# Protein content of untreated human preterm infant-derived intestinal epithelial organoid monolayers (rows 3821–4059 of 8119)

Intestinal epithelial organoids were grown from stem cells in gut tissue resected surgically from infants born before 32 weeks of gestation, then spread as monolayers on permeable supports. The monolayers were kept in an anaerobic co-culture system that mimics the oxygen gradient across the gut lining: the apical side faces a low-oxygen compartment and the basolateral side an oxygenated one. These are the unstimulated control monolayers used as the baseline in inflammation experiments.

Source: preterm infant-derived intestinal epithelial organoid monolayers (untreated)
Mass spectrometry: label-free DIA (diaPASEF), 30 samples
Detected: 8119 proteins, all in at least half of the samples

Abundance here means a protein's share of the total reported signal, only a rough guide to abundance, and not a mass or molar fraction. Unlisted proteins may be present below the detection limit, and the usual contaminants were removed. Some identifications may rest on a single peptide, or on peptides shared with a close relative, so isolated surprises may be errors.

Stearoyl-CoA desaturase 5 (SCD5): 26 ppm; Arylamine N-acetyltransferase 1 (NAT1): 26 ppm; Ski-like protein (SKIL): 26 ppm; Transcription elongation factor A protein 1 (TCEA1): 26 ppm; Cullin-1 (CUL1): 26 ppm; BRISC and BRCA1-A complex member 1 (BABAM1): 26 ppm; Ras and Rab interactor 2 (RIN2): 26 ppm; UDP-N-acetylglucosamine--peptide N-acetylglucosaminyltransferase 110 kDa subunit (OGT): 26 ppm; Alpha-methylacyl-CoA racemase (AMACR): 26 ppm; Transcriptional repressor p66-alpha (GATAD2A): 26 ppm; Endoplasmic reticulum mannosyl-oligosaccharide 1,2-alpha-mannosidase (MAN1B1): 26 ppm; Conserved oligomeric Golgi complex subunit 5 (COG5): 26 ppm; Mitochondrial coenzyme A diphosphatase NUDT8 (NUDT8): 26 ppm; B-cell CLL/lymphoma 7 protein family member C (BCL7C): 26 ppm; Amyloid-beta precursor protein (APP): 26 ppm; Ral GTPase-activating protein subunit beta (RALGAPB): 26 ppm; Metalloendopeptidase OMA1, mitochondrial (OMA1): 26 ppm; Phosphoribosylformylglycinamidine synthase (PFAS): 26 ppm; Tubulin alpha-8 chain (TUBA8): 26 ppm; E3 ubiquitin-protein ligase listerin (LTN1): 26 ppm; Pre-mRNA-splicing factor SPF27 (BCAS2): 26 ppm; Prothymosin alpha (PTMA): 26 ppm; Selenoprotein S (SELENOS): 26 ppm; Fermitin family homolog 1 (FERMT1): 26 ppm; Peptidyl-prolyl cis-trans isomerase D (PPID): 26 ppm; LETM1 domain-containing protein 1 (LETMD1): 26 ppm.
Mannosyl-oligosaccharide 1,2-alpha-mannosidase IB (MAN1A2): 26 ppm; Thioredoxin domain-containing protein 11 (TXNDC11): 26 ppm; Rab11 family-interacting protein 3 (RAB11FIP3): 26 ppm; Protein O-mannosyl-transferase TMTC3 (TMTC3): 26 ppm; PEST proteolytic signal-containing nuclear protein (PCNP): 26 ppm; Ubiquinone biosynthesis O-methyltransferase, mitochondrial (COQ3): 26 ppm; Ribose-5-phosphate isomerase (RPIA): 26 ppm; Membrane-associated guanylate kinase, WW and PDZ domain-containing protein 2 (MAGI2): 26 ppm; Ubiquitin-associated protein 2 (UBAP2): 26 ppm; Calcineurin subunit B type 1 (PPP3R1): 26 ppm; Calcium/calmodulin-dependent protein kinase type II subunit gamma (CAMK2G): 26 ppm; Protein disulfide isomerase CRELD2 (CRELD2): 26 ppm; Cullin-5 (CUL5): 25 ppm; Class E basic helix-loop-helix protein 40 (BHLHE40): 25 ppm; Transcription elongation factor SPT5 (SUPT5H): 25 ppm; NAD-dependent protein deacetylase sirtuin-3, mitochondrial (SIRT3): 25 ppm; GRAM domain-containing protein 2B (GRAMD2B): 25 ppm; Mitogen-activated protein kinase-binding protein 1 (MAPKBP1): 25 ppm; Ubiquitin carboxyl-terminal hydrolase 47 (USP47): 25 ppm; LYR motif-containing protein 1 (LYRM1): 25 ppm; Protein mono-ADP-ribosyltransferase PARP9 (PARP9): 25 ppm; Immediate early response 3-interacting protein 1 (IER3IP1): 25 ppm; Polypeptide N-acetylgalactosaminyltransferase 6 (GALNT6): 25 ppm; Spermatogenesis-defective protein 39 homolog (VIPAS39): 25 ppm; Presenilin-1 (PSEN1): 25 ppm; 1-phosphatidylinositol 3-phosphate 5-kinase (PIKFYVE): 25 ppm.
Protein LSM14 homolog A (LSM14A): 25 ppm; Adaptin ear-binding coat-associated protein 1 (NECAP1): 25 ppm; Transmembrane protein 19 (TMEM19): 25 ppm; CCR4-NOT transcription complex subunit 6-like (CNOT6L): 25 ppm; N-terminal Xaa-Pro-Lys N-methyltransferase 1 (NTMT1): 25 ppm; Peroxisomal membrane protein PEX16 (PEX16): 25 ppm; C-C motif chemokine 20 (CCL20): 25 ppm; Isoamyl acetate-hydrolyzing esterase 1 homolog (IAH1): 25 ppm; Lysine-specific demethylase 2A (KDM2A): 25 ppm; RAB11-binding protein RELCH (RELCH): 25 ppm; Neurolysin, mitochondrial (NLN): 25 ppm; MMS19 nucleotide excision repair protein homolog (MMS19): 25 ppm; NADPH-dependent diflavin oxidoreductase 1 (NDOR1): 25 ppm; Thymocyte nuclear protein 1 (THYN1): 25 ppm; Aldo-keto reductase family 1 member C1 (AKR1C1): 25 ppm; Ubiquitin-conjugating enzyme E2 R2 (UBE2R2): 25 ppm; Y+L amino acid transporter 1 (SLC7A7): 25 ppm; NAD(P)H oxidoreductase RTN4IP1, mitochondrial (RTN4IP1): 25 ppm; Pseudouridine-5'-phosphatase (PUDP): 25 ppm; Sorting nexin-18 (SNX18): 25 ppm; dCTP pyrophosphatase 1 (DCTPP1): 25 ppm; 5-aminolevulinate synthase, non-specific, mitochondrial (ALAS1): 25 ppm; Zinc finger RNA-binding protein (ZFR): 25 ppm; Importin-9 (IPO9): 25 ppm; Dolichyl pyrophosphate Glc1Man9GlcNAc2 alpha-1,3-glucosyltransferase (ALG8): 25 ppm; Tissue factor (F3): 25 ppm.
Inactive tyrosine-protein kinase PRAG1 (PRAG1): 25 ppm; High affinity copper uptake protein 1 (SLC31A1): 25 ppm; Choline transporter-like protein 2 (SLC44A2): 25 ppm; Prostaglandin reductase 2 (PTGR2): 25 ppm; Torsin-1A (TOR1A): 25 ppm; ATP-binding cassette sub-family D member 1 (ABCD1): 25 ppm; BAG family molecular chaperone regulator 2 (BAG2): 25 ppm; 5'-deoxynucleotidase HDDC2 (HDDC2): 25 ppm; Microtubule-associated protein RP/EB family member 3 (MAPRE3): 25 ppm; Mitochondrial fission factor (MFF): 25 ppm; N-acetyl-D-glucosamine kinase (NAGK): 25 ppm; WAS protein family homolog 2 (WASH2P/WASH3P): 25 ppm; ATP synthase subunit s, mitochondrial (DMAC2L): 25 ppm; Phosphatidylserine synthase 1 (PTDSS1): 25 ppm; Dynactin subunit 3 (DCTN3): 25 ppm; Metal transporter CNNM3 (CNNM3): 25 ppm; DNA fragmentation factor subunit alpha (DFFA): 25 ppm; NLR family member X1 (NLRX1): 25 ppm; Monocarboxylate transporter 5 (SLC16A4): 25 ppm; Queuine tRNA-ribosyltransferase catalytic subunit 1 (QTRT1): 25 ppm; Mitochondrial inner membrane protein Mpv17 (MPV17): 25 ppm; Cysteine protease ATG4B (ATG4B): 25 ppm; Protein arginine methyltransferase NDUFAF7, mitochondrial (NDUFAF7): 25 ppm; SHC-transforming protein 1 (SHC1): 25 ppm; Serine incorporator 1 (SERINC1): 25 ppm; Dr1-associated corepressor (DRAP1): 25 ppm.
Transforming growth factor beta-1 proprotein (TGFB1): 25 ppm; Arfaptin-2 (ARFIP2): 25 ppm; Valine--tRNA ligase, mitochondrial (VARS2): 25 ppm; MICAL-like protein 2 (MICALL2): 25 ppm; Zinc finger CCHC domain-containing protein 8 (ZCCHC8): 25 ppm; Peroxisomal ATPase PEX1 (PEX1): 24 ppm; GDP-fucose protein O-fucosyltransferase 4 (FUT11): 24 ppm; Fer-1-like protein 6 (FER1L6): 24 ppm; Probable proline--tRNA ligase, mitochondrial (PARS2): 24 ppm; Partitioning defective 3 homolog (PARD3): 24 ppm; Histone deacetylase 3 (HDAC3): 24 ppm; BSD domain-containing protein 1 (BSDC1): 24 ppm; E3 ubiquitin ligase RNF121 (RNF121): 24 ppm; Breast carcinoma-amplified sequence 1 (BCAS1): 24 ppm; Serine/threonine-protein kinase 38 (STK38): 24 ppm; Attractin (ATRN): 24 ppm; Cytotoxic granule associated RNA binding protein TIA1 (TIA1): 24 ppm; Symplekin (SYMPK): 24 ppm; Prenylcysteine oxidase 1-like (PCYOX1L): 24 ppm; RING-box protein 2 (RNF7): 24 ppm; Cyclin-dependent kinase 5 (CDK5): 24 ppm; N-myc-interactor (NMI): 24 ppm; Ribosome-releasing factor 2, mitochondrial (GFM2): 24 ppm; Monoacylglycerol lipase ABHD6 (ABHD6): 24 ppm; Zinc finger protein castor homolog 1 (CASZ1): 24 ppm; Insulin receptor substrate 1 (IRS1): 24 ppm.
Retinoblastoma-binding protein 5 (RBBP5): 24 ppm; Autophagy-related protein 2 homolog A (ATG2A): 24 ppm; THO complex subunit 3 (THOC3): 24 ppm; CCR4-NOT transcription complex subunit 9 (CNOT9): 24 ppm; Amidophosphoribosyltransferase (PPAT): 24 ppm; Arf-GAP with GTPase, ANK repeat and PH domain-containing protein 1 (AGAP1): 24 ppm; Nuclear factor NF-kappa-B p100 subunit (NFKB2): 24 ppm; Protein kish-B (TMEM167B): 24 ppm; BCL2/adenovirus E1B 19 kDa protein-interacting protein 3 (BNIP3): 24 ppm; Pumilio homolog 1 (PUM1): 24 ppm; Myotubularin (MTM1): 24 ppm; Transmembrane protein 65 (TMEM65): 24 ppm; Proteasome inhibitor PI31 subunit (PSMF1): 24 ppm; A-kinase anchor protein 8 (AKAP8): 24 ppm; Disks large-associated protein 4 (DLGAP4): 24 ppm; Microfibrillar-associated protein 1 (MFAP1): 24 ppm; Sorting nexin-19 (SNX19): 24 ppm; Tetraspanin-14 (TSPAN14): 24 ppm; Gamma-tubulin complex component 2 (TUBGCP2): 24 ppm; Interleukin-18 (IL18): 24 ppm; Homogentisate 1,2-dioxygenase (HGD): 24 ppm; Gephyrin (GPHN): 24 ppm; Lipid transferase CIDEB (CIDEB): 24 ppm; Phosphoinositide 3-kinase regulatory subunit 4 (PIK3R4): 24 ppm; G-patch domain and KOW motifs-containing protein (GPKOW): 24 ppm; Protein MEMO1 (MEMO1): 24 ppm.
Autophagy protein 5 (ATG5): 24 ppm; Kinase D-interacting substrate of 220 kDa (KIDINS220): 24 ppm; Ceramide transfer protein (CERT1): 24 ppm; ADP-ribosylation factor-binding protein GGA1 (GGA1): 24 ppm; Phospholipid transfer protein C2CD2L (C2CD2L): 24 ppm; Ferritin heavy chain (FTH1): 24 ppm; Transcriptional regulator protein Pur-beta (PURB): 24 ppm; Coiled-coil domain-containing protein 127 (CCDC127): 24 ppm; Ephexin-1 (NGEF): 24 ppm; Bridging integrator 3 (BIN3): 24 ppm; TBC1 domain family member 4 (TBC1D4): 24 ppm; Transmembrane protein 94 (TMEM94): 24 ppm; Protein Hook homolog 2 (HOOK2): 24 ppm; G-protein coupled receptor 39 (GPR39): 24 ppm; TBC1 domain family member 10A (TBC1D10A): 24 ppm; Pterin-4-alpha-carbinolamine dehydratase 2 (PCBD2): 24 ppm; TBC1 domain family member 15 (TBC1D15): 24 ppm; Damage-control phosphatase ARMT1 (ARMT1): 24 ppm; NF-kappa-B inhibitor-interacting Ras-like protein 2 (NKIRAS2): 24 ppm; Dymeclin (DYM): 24 ppm; ADP-ribosylation factor-like protein 2 (ARL2): 23 ppm; Testis-specific Y-encoded-like protein 1 (TSPYL1): 23 ppm; Mixed lineage kinase domain-like protein (MLKL): 23 ppm; ADP-ribosylation factor-like protein 15 (ARL15): 23 ppm; Transmembrane reductase CYB561D2 (CYB561D2): 23 ppm; Protein phosphatase 1B (PPM1B): 23 ppm.
Transforming acidic coiled-coil-containing protein 2 (TACC2): 23 ppm; RNA polymerase II-associated factor 1 homolog (PAF1): 23 ppm; Sesquipedalian-1 (PHETA1): 23 ppm; Cdc42 effector protein 4 (CDC42EP4): 23 ppm; BTB/POZ domain-containing protein KCTD21 (KCTD21): 23 ppm; Syntaxin-6 (STX6): 23 ppm; Arf-GAP with dual PH domain-containing protein 1 (ADAP1): 23 ppm; Arginyl-tRNA--protein transferase 1 (ATE1): 23 ppm; Sphingomyelin phosphodiesterase 4 (SMPD4): 23 ppm; Protein ELYS (AHCTF1): 23 ppm; Protein CASP (CUX1): 23 ppm; Sodium-dependent phosphate transporter 1 (SLC20A1): 23 ppm; Arf-GAP with Rho-GAP domain, ANK repeat and PH domain-containing protein 1 (ARAP1): 23 ppm; Innate immunity activator protein (INAVA): 23 ppm; Protein O-GlcNAcase (OGA): 23 ppm; Nucleoporin Nup43 (NUP43): 23 ppm; Proton-coupled amino acid transporter 1 (SLC36A1): 23 ppm; Sodium/hydrogen exchanger 1 (SLC9A1): 23 ppm; Sorbin and SH3 domain-containing protein 2 (SORBS2): 23 ppm; Alpha-1,6-mannosylglycoprotein 6-beta-N-acetylglucosaminyltransferase A (MGAT5): 23 ppm; Renin receptor (ATP6AP2): 23 ppm; Dual specificity mitogen-activated protein kinase kinase 4 (MAP2K4): 23 ppm; Transmembrane protease serine 4 (TMPRSS4): 23 ppm; Tyrosine-protein phosphatase non-receptor type 2 (PTPN2): 23 ppm; Glutamine synthetase (GLUL): 23 ppm; F-box/WD repeat-containing protein 11 (FBXW11): 23 ppm.
SH2/SH3 adapter protein NCK1 (NCK1): 23 ppm; Serine/threonine-protein kinase 10 (STK10): 23 ppm; Phospholipase B-like 1 (PLBD1): 23 ppm; Protein kinase C and casein kinase substrate in neurons protein 3 (PACSIN3): 23 ppm; Phosphatidate cytidylyltransferase, mitochondrial (TAMM41): 23 ppm; Vacuolar protein sorting-associated protein 53 homolog (VPS53): 23 ppm; Ectonucleotide pyrophosphatase/phosphodiesterase family member 1 (ENPP1): 23 ppm; Retinoic acid receptor RXR-alpha (RXRA): 23 ppm; Glycerophosphoinositol inositolphosphodiesterase GDPD2 (GDPD2): 23 ppm; Transmembrane prolyl 4-hydroxylase (P4HTM): 23 ppm; Rab-like protein 3 (RABL3): 23 ppm; Death-inducer obliterator 1 (DIDO1): 23 ppm; Ras-associated and pleckstrin homology domains-containing protein 1 (RAPH1): 23 ppm; Protein furry homolog-like (FRYL): 23 ppm; mRNA turnover protein 4 homolog (MRTO4): 23 ppm; Serine/threonine-protein kinase 3 (STK3): 23 ppm; Cysteine protease ATG4A (ATG4A): 23 ppm; Complex III assembly factor LYRM7 (LYRM7): 23 ppm; Terminal uridylyltransferase 7 (TUT7): 23 ppm; UDP-glucuronosyltransferase 1A7 (UGT1A7): 23 ppm; Vacuolar protein sorting-associated protein 18 homolog (VPS18): 23 ppm; Glycerol-3-phosphate dehydrogenase [NAD(+)], cytoplasmic (GPD1): 23 ppm; Paired amphipathic helix protein Sin3a (SIN3A): 23 ppm; RNA-binding protein FXR2 (FXR2): 23 ppm; RNA-binding motif, single-stranded-interacting protein 2 (RBMS2): 23 ppm; Atypical kinase COQ8A, mitochondrial (COQ8A): 23 ppm.
Bifunctional UDP-N-acetylglucosamine 2-epimerase/N-acetylmannosamine kinase (GNE): 23 ppm; Ubiquinol-cytochrome c reductase complex assembly factor 1 (UQCC1): 23 ppm; TLC domain-containing protein 4 (TLCD4): 23 ppm; Gamma-aminobutyric acid receptor-associated protein (GABARAP): 23 ppm; Glutathione S-transferase C-terminal domain-containing protein (GSTCD): 23 ppm.